# Dmel\CG2100 – GM13341p, Drosophila melanogaster

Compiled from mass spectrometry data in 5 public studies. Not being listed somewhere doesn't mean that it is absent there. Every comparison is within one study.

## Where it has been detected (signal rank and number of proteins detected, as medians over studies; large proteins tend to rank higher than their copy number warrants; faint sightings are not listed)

* testis — rank 1300 of 5700 (1 study)
* prepupa — rank 3500 of 6900 (1 study)
* head — rank 3400 of 6200 (2 studies, 2800 to 4000)

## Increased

* P. entomophila infection (16 h) vs uninfected — dissected guts of adult female Drosophila melanogaster — 2.1-fold (n=5)